# Mus musculus Spart – Spartin

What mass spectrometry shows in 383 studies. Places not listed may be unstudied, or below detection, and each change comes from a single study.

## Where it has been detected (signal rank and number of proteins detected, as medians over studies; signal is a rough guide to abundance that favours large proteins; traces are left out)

cancer-associated fibroblasts | rank 280 of 5500 (1 study)
E0771 cells | rank 300 of 6000 (1 study)
MH22a cells | rank 900 of 6300 (1 study)
B16 cells | rank 870 of 5600 (1 study)
podocytes | rank 1000 of 7400 (1 study)
Pfa1 cells | rank 770 of 4100 (1 study)
sciatic nerve | rank 960 of 5500 (6 studies, 810 to 1800)
LLC cells | rank 980 of 5500 (1 study)
lens | rank 780 of 3100 (2 studies, 760 to 790)
lens fiber cells | rank 690 of 2300 (1 study)
forebrain | rank 1300 of 7600 (1 study)
diaphragm | rank 1200 of 6100 (1 study)
late 2-cell embryo | rank 1100 of 5200 (2 studies, 930 to 1200)
cortical astrocytes | rank 1200 of 6500 (1 study)
late 1-cell embryo | rank 1100 of 5200 (2 studies, 1000 to 1200)
embryo head | rank 1300 of 7400 (1 study)
lung adenocarcinoma cells | rank 1200 of 5500 (1 study)
retinal progenitor cells | rank 1200 of 4700 (1 study)
B16-F10 cells | rank 1500 of 7400 (1 study)
MII oocytes | rank 1300 of 5200 (2 studies, 1300 to 1400)
pericytes | rank 1300 of 5000 (1 study)
LM3 cells | rank 1400 of 5800 (1 study)
muscle-tendon junction | rank 1100 of 3400 (1 study)
heart left ventricle | rank 1400 of 5000 (3 studies, 1200 to 1600)
peripheral nerve | rank 1100 of 2900 (1 study)
NIH-3T3 cells | rank 1400 of 4900 (7 studies, 880 to 2200)
CT26 cells | rank 950 of 2100 (1 study)
tail tendon | rank 1000 of 2300 (1 study)
back skin | rank 1300 of 3600 (1 study)
spinal cord | rank 1300 of 3500 (3 studies, 1200 to 1500)
BV-2 cells | rank 1700 of 6200 (3 studies, 1300 to 2600)
tenocytes | rank 1800 of 6200 (1 study)
MEF cells | rank 1600 of 5100 (1 study)
brown adipose tissue | rank 1800 of 6000 (3 studies, 1200 to 3800)
thalamus | rank 2200 of 8800 (1 study)
circle of Willis | rank 1500 of 4000 (1 study)
dorsal root ganglion | rank 2100 of 7900 (3 studies, 1700 to 2800)
somites | rank 2000 of 7500 (1 study)
lung fibroblasts | rank 2000 of 7100 (1 study)
left atrium | rank 1800 of 5500 (1 study)
forepaw | rank 1400 of 3500 (1 study)
KPK cells | rank 1500 of 3700 (1 study)
anterior presomitic mesoderm | rank 2100 of 7500 (1 study)
fibroblasts | rank 2000 of 6400 (2 studies, 1500 to 2500)
NSC-34 cells | rank 2000 of 6300 (1 study)
posterior presomitic mesoderm | rank 2100 of 7400 (1 study)
tendon | rank 1500 of 3600 (1 study)
subcutaneous white adipose tissue | rank 2100 of 7100 (2 studies, 1600 to 2600)
embryonic fibroblasts | rank 2000 of 6400 (21 studies, middle half 1700 to 2600)
mast cells | rank 2100 of 6600 (1 study)
muscle stem cells | rank 2000 of 5900 (2 studies, 1200 to 2800)
mammary tumor cells | rank 1400 of 2700 (1 study)
calvarial osteoblasts | rank 1900 of 4800 (1 study)
GT1-7 cells | rank 1600 of 3700 (1 study)
Pfa1 embryonic fibroblasts | rank 1200 of 1900 (1 study)
N9 microglia | rank 2200 of 6300 (1 study)
primary myoblasts | rank 1900 of 5000 (2 studies, 1100 to 2700)
glomerulus | rank 2200 of 6300 (3 studies, 2000 to 4000)
C2C12 cells | rank 2100 of 6100 (2 studies, 1800 to 2400)
midbrain | rank 1900 of 5100 (1 study)
MPC3 cells | rank 1400 of 2500 (1 study)
immortalized bone marrow-derived macrophages | rank 1900 of 4400 (5 studies, 1100 to 3200)
iKras PDAC cells | rank 2000 of 5100 (1 study)
ventral tegmental area | rank 1600 of 3200 (1 study)
activated CD4+ T cells | rank 1900 of 4600 (2 studies, 1800 to 2000)
lung tumor | rank 2100 of 5500 (1 study)
glomeruli | rank 2800 of 9700 (1 study)
soleus muscle | rank 2000 of 4800 (5 studies, 1100 to 2900)
mIMCD-3 cells | rank 2000 of 5100 (2 studies, 1800 to 2300)
lymph node T cells | rank 2400 of 7000 (1 study)
spinal cord neural stem cells | rank 2100 of 5400 (1 study)
pancreas | rank 2600 of 7400 (2 studies, 2200 to 2900)
lymph node fibroblastic reticular cells | rank 1600 of 2800 (1 study)
skin fibroblasts | rank 2200 of 5400 (1 study)
microglia | rank 2300 of 6100 (8 studies, middle half 2200 to 2900)
cardiac endothelial cells | rank 1400 of 2100 (1 study)
immortalized macrophages | rank 1300 of 1900 (1 study)
CLU177 cells | rank 1900 of 4100 (1 study)
skeletal muscle | rank 1800 of 3700 (6 studies, 1100 to 3800)
head | rank 2300 of 5800 (1 study)
CGR8 cells | rank 2400 of 6000 (1 study)
pancreatic islets | rank 2700 of 7200 (4 studies, 2400 to 4000)
neural stem cells | rank 2500 of 6200 (2 studies, 2300 to 2700)
prefrontal cortex | rank 2300 of 5100 (3 studies, 2100 to 2500)
aorta | rank 2200 of 4600 (2 studies, 2000 to 2300)
brain | rank 2500 of 5800 (24 studies, middle half 1800 to 2800)
blood progenitor cells | rank 2900 of 8300 (1 study)
1-cell embryo | rank 1600 of 2500 (1 study)
cerebral cortex | rank 2600 of 6500 (8 studies, middle half 2300 to 2900)
lung | rank 2700 of 6600 (10 studies, middle half 2000 to 3200)
blastocyst | rank 2300 of 5100 (2 studies, 2000 to 2600)
kidney glomerulus | rank 3100 of 8800 (1 study)
pancreatic cancer cells | rank 2800 of 7100 (1 study)
cerebellum | rank 2600 of 6000 (6 studies, 1300 to 3700)
striatum | rank 2500 of 5700 (7 studies, 1700 to 3400)
AML12 cells | rank 2100 of 4100 (3 studies, 1600 to 3000)
hippocampus | rank 2400 of 5100 (22 studies, middle half 1900 to 2900)
Th17 cells | rank 2600 of 6000 (1 study)
cultured microglia | rank 2800 of 7000 (1 study)
retina | rank 2600 of 6100 (3 studies, 1500 to 3200)
cardiac outflow tract | rank 2700 of 6200 (1 study)
cortex | rank 2800 of 6700 (1 study)
induced regulatory T cells | rank 2100 of 3800 (1 study)
brain endothelial cells | rank 2700 of 6400 (2 studies, 1100 to 4400)
right ventricle | rank 2400 of 5000 (2 studies, 1900 to 3000)
hypothalamus | rank 2700 of 6200 (6 studies, 1700 to 3500)
embryo | rank 2600 of 5400 (2 studies, 1900 to 3200)
heart | rank 2400 of 4700 (16 studies, middle half 1700 to 2900)
neuroblastoma tumor | rank 3200 of 8200 (2 studies, 3000 to 3400)
large intestine | rank 3000 of 7300 (1 study)
corpus callosum | rank 2600 of 5100 (2 studies, 1800 to 3300)
gonadal adipose tissue | rank 2900 of 6400 (1 study)
submandibular gland | rank 2200 of 3900 (1 study)
testis | rank 3000 of 7200 (4 studies, 2100 to 3200)
quadriceps muscle | rank 2500 of 4700 (2 studies, 2300 to 2600)
epididymal white adipose tissue | rank 2800 of 6100 (2 studies, 2500 to 3200)
right atrium | rank 2700 of 5500 (2 studies, 1700 to 3700)
kidney medullary cells | rank 2400 of 4200 (1 study)
kidney tubules | rank 2900 of 6100 (2 studies, 2700 to 3000)
3T3-L1 adipocytes | rank 2000 of 3000 (1 study)
cortical thymic epithelial cells | rank 2000 of 2900 (1 study)
frontal cortex | rank 2700 of 5400 (2 studies, 2600 to 2800)
thoracic aorta | rank 3300 of 7900 (1 study)
liver | rank 2800 of 5500 (45 studies, middle half 2300 to 3200)
C2C12 myotubes | rank 2300 of 3800 (3 studies, 1500 to 4100)
IMG microglial cells | rank 3300 of 7700 (2 studies, 2700 to 3900)
KP-1 cells | rank 2300 of 3600 (1 study)
peritoneal macrophages | rank 3100 of 6800 (1 study)
sublingual gland | rank 2400 of 3900 (1 study)
Th2 cells | rank 3300 of 7200 (1 study)
small intestine | rank 2800 of 5200 (1 study)
ovary | rank 3200 of 6900 (2 studies, 2600 to 3800)
stomach | rank 3400 of 7700 (3 studies, 2200 to 4800)
liver endothelial cells | rank 2500 of 4100 (1 study)
pancreatic cancer organoids | rank 2800 of 5100 (1 study)
γδT17 cells | rank 3100 of 6100 (1 study)
paw skin | rank 3300 of 6900 (2 studies, 3300 to 3400)
small cell lung cancer cells | rank 3000 of 5700 (1 study)
kidney | rank 3400 of 7400 (6 studies, 2500 to 5100)
cortical GFP-negative cells | rank 2800 of 4700 (1 study)
bone marrow | rank 3200 of 6200 (1 study)
bone marrow-derived macrophages | rank 3300 of 6300 (5 studies, 1400 to 4200)
spermatogonia | rank 3500 of 7300 (1 study)
left ventricle | rank 2900 of 4900 (3 studies, 1500 to 3000)
round spermatids | rank 3500 of 7000 (1 study)
hepatocytes | rank 3700 of 7700 (2 studies, 3300 to 4000)
intestine | rank 3700 of 7800 (2 studies, 3200 to 4300)
T cells | rank 3500 of 6800 (2 studies, 3000 to 4000)
visceral adipose tissue | rank 4000 of 8700 (1 study)
neocortex | rank 3100 of 5100 (1 study)
J774A.1 cells | rank 3300 of 5900 (1 study)
nucleus pulposus | rank 2800 of 4300 (1 study)
cortical neurons | rank 4000 of 8600 (1 study)
subcutaneous adipose tissue | rank 4000 of 8700 (1 study)
spermatocytes | rank 3600 of 7000 (1 study)
adipose tissue | rank 3500 of 6500 (1 study)
MutuDC cells | rank 3500 of 6400 (1 study)
RAW264.7 cells | rank 3300 of 5700 (2 studies, 3300 to 3400)
CD8+ T cells | rank 3800 of 7400 (6 studies, 2000 to 4300)
preCFU-E bone marrow progenitors | rank 3000 of 4400 (1 study)
B cells | rank 3800 of 7000 (2 studies, 3100 to 4400)
spinal cord stem cell cultures | rank 4000 of 7700 (1 study)
CD4+ T cells | rank 3900 of 7200 (4 studies, 2500 to 5300)
Hepa 1-6 cells | rank 4000 of 7800 (1 study)
colon epithelial cells | rank 3600 of 6200 (2 studies, 2500 to 4700)
embryonic stem cells | rank 3700 of 6400 (9 studies, middle half 3200 to 4500)
bEnd.3 cells | rank 3500 of 5600 (1 study)
pluripotent stem cells | rank 4000 of 7000 (1 study)
gastruloids | rank 3600 of 5500 (1 study)
cytotoxic T cells | rank 3900 of 6000 (1 study)
spinal cord macrophages | rank 4600 of 8400 (1 study)
pancreatic epithelial cells | rank 3700 of 5400 (1 study)
spleen | rank 4500 of 7800 (6 studies, 2200 to 5700)
mini-oocytes | rank 4000 of 6000 (1 study)
Ba/F3 cells | rank 3900 of 5700 (1 study)
BMA3.1A7 cells | rank 3800 of 5500 (1 study)
bone marrow inflammatory monocytes | rank 4200 of 6700 (1 study)
astrocytes | rank 4100 of 6200 (1 study)
gonadal white adipocytes | rank 4600 of 7600 (1 study)
liver sinusoidal endothelial cells | rank 4300 of 6500 (1 study)
hepatoma cells | rank 5000 of 8600 (1 study)
MIN6 cells | rank 5100 of 8300 (1 study)
thymus | rank 5100 of 7900 (2 studies)
colon | rank 6100 of 9400 (2 studies, 5400 to 6700)

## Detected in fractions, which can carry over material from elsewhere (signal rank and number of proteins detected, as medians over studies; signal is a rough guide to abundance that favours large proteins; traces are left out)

GT1-7 cells, light organelle pellet | rank 240 of 3500 (1 study)
skeletal muscle, soluble fraction | rank 810 of 3100 (1 study)
heart left ventricle, soluble fraction | rank 1100 of 3800 (1 study)
primary myoblasts, cytoplasm | rank 1100 of 3800 (1 study)
hippocampus, cytosol | rank 1900 of 7800 (1 study)
cerebral cortex, synaptoneurosomes | rank 2500 of 8600 (1 study)

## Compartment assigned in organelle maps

cytoplasm | liver

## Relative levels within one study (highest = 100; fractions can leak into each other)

late 1-cell embryo 100, late 2-cell embryo 96, 4-cell embryo 94, MII oocytes 82, down to morula 47
brain 100, liver 84, kidney 56
brain 100, liver 97, lung 85, subcutaneous white adipose tissue 71, down to stomach 47
sciatic nerve 100, dorsal root ganglion 43, dorsal spinal cord 43, paw skin 20
fractions of 4T1 cells: small extracellular vesicles 100, blebbisomes 71, motile vesicles 56, large extracellular vesicles 55, down to 2800 g pellet 34

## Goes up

secreted proteins in concentrated culture supernatant of mouse 9091 pancreatic cancer cells; trametinib plus nintedanib (3 days) vs untreated: 1.7-fold (n=3)
secreted proteins in concentrated culture supernatant of mouse 9091 pancreatic cancer cells; trametinib plus nintedanib (7 days) vs untreated: 1.7-fold (n=3)
B cells purified from lymph nodes of adult C57BL/6 mice; anti-CD40 + IL-4 (40 h) vs naive: 2.6-fold (n=3)
B cells purified from lymph nodes of adult C57BL/6 mice; anti-IgM + anti-CD40 (40 h) vs naive: 2-fold (n=3)
B cells purified from lymph nodes of adult C57BL/6 mice; anti-IgM + anti-CD40 + IL-4 (40 h) vs naive: 2.6-fold (n=3)
B cells purified from lymph nodes of adult C57BL/6 mice; anti-IgM + IL-4 (40 h) vs naive: 2.8-fold (n=3)
membrane fraction of bone marrow cells from INR leukemic mice co-cultured with bone marrow endothelial cells; Compound 27 Elovl1 inhibitor (7 days) vs vehicle: 1.9-fold (n=3)
brain of C57BL/6J mice; 4 weeks vs 1 week of age: 3.3-fold (n=9)
cortex of E15.5 mouse embryos; Yamanaka factor induction (i4F-NES) vs control: 1.6-fold (n=4)
gastrocnemius muscle of adult male mice; muscle-specific Taz knockout vs wild type, both on high-fat diet with fish oil: 1.7-fold (n=4)
mouse embryonic stem cell-derived gastruloids; 96 h vs 0 h: 1.6-fold (n=3)
mouse embryonic stem cell-derived gastruloids; 120 h vs 0 h: 1.7-fold (n=3)
mouse kidney medullary (KM) cells; ethanol vs untreated, in wild-type cells: 3.6-fold (n=3)
mouse kidney medullary (KM) cells; ethanol vs untreated, in Bbs4 knockout cells: 7-fold (n=3)
oocytes isolated from mouse ovaries; postnatal day 5 vs day 2: 1.6-fold (n=6)
oocytes isolated from mouse ovaries; postnatal day 10 vs day 5: 1.5-fold (n=6)
mouse RAW264.7 macrophage cell line; IFN-γ and LPS (24 h) vs untreated: 2.7-fold (n=3, technical repeats)
mouse RAW264.7 macrophage cell line; IL-4 (48 h) vs untreated: 2.9-fold (n=3, technical repeats)
sorted blood reticulocytes of mice; Ube2h conditional knockout (Vav1-Cre) vs wild type: 1.3-fold (n=3)
sorted male germ cells from mouse testis; early pachytene vs zygotene spermatocytes: 2.1-fold (n=3)

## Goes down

membrane fraction of bone marrow cells from INR leukemic mice cultured ex vivo; methyl beta-cyclodextrin (6 h) vs vehicle: 1.5-fold (n=3)
C2C12 mouse myotubes; sorafenib vs DMSO: 2.2-fold (n=3)
EpCAM+ colonic epithelial cells sorted from distal colon of C57BL/6 mice; wild-type C. rodentium-attached cells (6 dpi) vs uninfected: 1.8-fold (n=3)
EpCAM+ colonic epithelial cells sorted from distal colon of C57BL/6 mice; CRM12 C. rodentium-attached cells (6 dpi) vs uninfected: 1.7-fold (n=3)
mouse embryonic fibroblasts and early iPSC colonies during reprogramming with Yamanaka factors; CYLD-deficient vs wild-type, day 3 of reprogramming: 2.1-fold (n=3)
mouse embryonic fibroblasts and early iPSC colonies during reprogramming with Yamanaka factors; CYLD-deficient vs wild-type, day 4 of reprogramming: 2.1-fold (n=3)
mouse embryonic stem cells (E14TG2a) differentiated towards epiblast-like cells; 48 h of epiblast-like cell induction vs untreated: 1.7-fold (n=4)
mouse E14Tg2a embryonic stem cells; serum/LIF steady state vs 2iL ground state: 3.1-fold (n=3)
mouse E14Tg2a embryonic stem cells; epiblast-like stem cells (72 h) vs 2iL ground state: 4.3-fold (n=3)
mouse E14Tg2a embryonic stem cells; 2iL to serum/LIF for 1 day vs 2iL: 3.3-fold (n=3)
mouse E14Tg2a embryonic stem cells; 2iL to serum/LIF for 7 days vs 2iL: 2.9-fold (n=3)
NP-40 soluble fraction of left ventricles of 14-17 week old mice; Rbm20 P635L knock-in vs wild type: 1.3-fold (n=6)
immortalized bone-marrow-derived macrophages from mice; transfected Kdo2-lipid A (1 ng/mL, 24 h) vs untreated: 1.5-fold (n=3)
immortalized bone-marrow-derived macrophages from mice; Pam3CSK4 priming then transfected lipid IVa vs untreated: 1.6-fold (n=3)
cultured mouse keratinocytes co-cultured with dermal fibroblasts; Foxn1 overexpression vs GFP control, both in hypoxia: 1.6-fold
liver of BALB/c nude mice; SEKI melanoma xenograft cachexia vs tumour-free controls, females: 1.4-fold (n=2)
liver of mice; CDAHFD vs regular chow: 1.6-fold (n=6)
livers of adult female mice after 24 h fasting; hepatocyte Tsc1 knockout with RagA GTP vs wild type: 1.4-fold (n=4)
CD11b-positive microglia isolated from cerebrum of mice; APP NL-G-F knock-in vs wild type, 12 months old: 1.7-fold (n=3)
mouse NIH/3T3 fibroblasts; cycloheximide vs control: 2.1-fold (n=4)
NIH3T3 mouse fibroblast stable clones expressing human Erk1; Erk1 R84H vs wild-type Erk1, day 1: 1.6-fold (n=3)
NIH3T3 mouse fibroblast stable clones expressing human Erk1; Erk1 R84H vs wild-type Erk1, day 3: 1.8-fold (n=3)
oocytes isolated from mouse ovaries; postnatal day 15 vs day 10: 1.6-fold (n=6)
pancreas of mice; cerulein-induced acute pancreatitis vs sham: 1.6-fold (n=6)
sorted male germ cells from mouse testis; early diplotene vs late pachytene spermatocytes: 1.6-fold (n=3)
testes of adult mice; Mov10l1 conditional knockout vs littermate control: 1.6-fold (n=5)

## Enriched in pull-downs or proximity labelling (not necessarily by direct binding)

streptavidin pull-downs of biotinylated proteins from cortex of adult mice with astrocyte-specific AAV expression; astrocyte TurboID pull-down vs tdTomato control pull-down, both PBS-injected: 2.4-fold (n=3)
streptavidin pull-downs of biotinylated proteins from cortex of adult mice with astrocyte-specific AAV expression; astrocyte TurboID pull-down vs tdTomato control pull-down, both LPS-injected: 4.9-fold (n=3)
streptavidin pull-downs from brainstem of adult mice; TH-Cre;Rosa26-TurboID biotinylated-protein pull-down vs wild-type without TurboID: 2.1-fold (n=3)

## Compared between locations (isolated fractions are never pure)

Mus musculus; cTECs vs mTECs: 1.4-fold higher (n=3)
Mus musculus; kidney vs brain: 1.8-fold lower (n=2)
Mus musculus nuclear extract; kidney vs liver, ZT4: 1.8-fold lower (n=3)
Mus musculus nuclear extract; kidney vs liver, ZT10: 2.3-fold lower (n=3)
mouse neural stem cells; nucleus vs whole cell input: 1.8-fold lower (n=4)
Mus musculus; pDC vs cDC2: 1.9-fold higher (n=4)

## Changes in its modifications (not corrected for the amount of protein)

S102 phosphorylation (Q8R1X6): ULK1/ULK2 double knockout mouse embryonic fibroblasts; human ULK1 re-expression vs vector control, both starved in HBSS: 20-fold higher (n=5)
S126 phosphorylation (Q8R1X6): ULK1/ULK2 double knockout mouse embryonic fibroblasts; HBSS starvation (1 h) vs fed DMEM, in ULK1-re-expressing cells: 1.7-fold higher (n=5)
S126 phosphorylation (Q8R1X6): mouse NMuMG mammary epithelial cells stably expressing the indicated construct; Fgfr2 lacking exon 18 fused to Bicc1 vs full-length Fgfr2 fused to Bicc1: 1.5-fold lower (n=3)